Caenorhabditis elegans cyp-34a8 CYtochrome P450 family

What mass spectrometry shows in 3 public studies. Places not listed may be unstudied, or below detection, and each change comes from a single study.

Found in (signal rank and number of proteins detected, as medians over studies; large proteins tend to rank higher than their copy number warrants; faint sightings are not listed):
* whole organism | no. 2600 of 5300 (1 study)

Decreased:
* ufd-3 mutant vs wild type, in whole Caenorhabditis elegans worms: 2.7-fold (n=3)

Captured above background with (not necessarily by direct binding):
* SUTU-7::TurboID pull-down vs SEC-61.B TurboID control, in streptavidin pull-downs of biotinylated proteins from whole L4/young adult Caenorhabditis elegans MP3 strain: 3.9-fold (n=3)
* SUTU-7::TurboID pull-down in maco-1 mutant vs SEC-61.B TurboID control, in streptavidin pull-downs of biotinylated proteins from whole L4/young adult Caenorhabditis elegans MP3 strain: 3.8-fold (n=3)